== Foxc2 (Forkhead box protein C2), Mus musculus ==

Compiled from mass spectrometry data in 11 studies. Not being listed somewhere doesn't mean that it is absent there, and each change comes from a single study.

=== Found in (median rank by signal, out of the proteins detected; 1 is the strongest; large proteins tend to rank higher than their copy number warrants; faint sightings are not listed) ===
* somites  no. 2200 of 7500 (1 study)
* glomeruli  no. 3500 of 9700 (1 study)
* anterior presomitic mesoderm  no. 3200 of 7500 (1 study)
* podocytes  no. 2400 of 3500 (1 study)
* glomerulus  no. 4300 of 7200 (2 studies, 3500 to 5100)
* kidney glomerulus  no. 5100 of 8800 (1 study)
* posterior presomitic mesoderm  no. 5200 of 7800 (1 study)
* spermatogonia  no. 5000 of 7300 (1 study)

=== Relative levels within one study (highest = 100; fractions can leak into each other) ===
* somites 100, anterior presomitic mesoderm 58, posterior presomitic mesoderm 4

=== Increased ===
* 96 h vs 0 h [mouse embryonic stem cell-derived gastruloids]: quantified only in 96 h (n=3)
* 120 h vs 0 h [mouse embryonic stem cell-derived gastruloids]: quantified only in 120 h (n=3)
* low arginine vs normal arginine medium, both with DMSO [mouse MBEC4 brain microvascular endothelial cells]: 2.5× (n=3)
* low arginine vs normal arginine medium, both with GCN2iB [mouse MBEC4 brain microvascular endothelial cells]: 3.1× (n=3)

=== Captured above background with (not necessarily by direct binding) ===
* C15-TurboID proximity labeling vs 802-TurboID control [streptavidin pull-downs from mouse cells expressing ectromelia virus C15 protein constructs]: 2.1× (n=5)

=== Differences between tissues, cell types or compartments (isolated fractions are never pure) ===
* podocytes vs endothelial cells [Mus musculus]: quantified only in podocyte (n=5)
* posterior PSM vs anterior PSM [Mus musculus]: 11× lower (n=3)

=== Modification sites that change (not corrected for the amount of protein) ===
* S218 phosphorylation (Q61850): chronic insulin vs untreated, both insulin-stimulated [mouse 3T3-L1 adipocytes differentiated in culture]: 2.5× higher (n=4)
* S218 phosphorylation (Q61850): HBSS starvation (1 h) vs fed DMEM, in ULK1-re-expressing cells [ULK1/ULK2 double knockout mouse embryonic fibroblasts]: 1.7× lower (n=5)
* S231 phosphorylation (Q61850): chronic insulin vs untreated, both insulin-stimulated [mouse 3T3-L1 adipocytes differentiated in culture]: 2.5× higher (n=4)
* S239 phosphorylation (Q61850): chronic insulin vs untreated, both insulin-stimulated [mouse 3T3-L1 adipocytes differentiated in culture]: 2.5× higher (n=4)
* S239 phosphorylation (Q61850): dexamethasone vs untreated, both unstimulated [mouse 3T3-L1 adipocytes differentiated in culture]: 1.5× higher (n=4)
* T229 phosphorylation (Q61850): chronic insulin vs untreated, both insulin-stimulated [mouse 3T3-L1 adipocytes differentiated in culture]: 4.2× higher (n=4)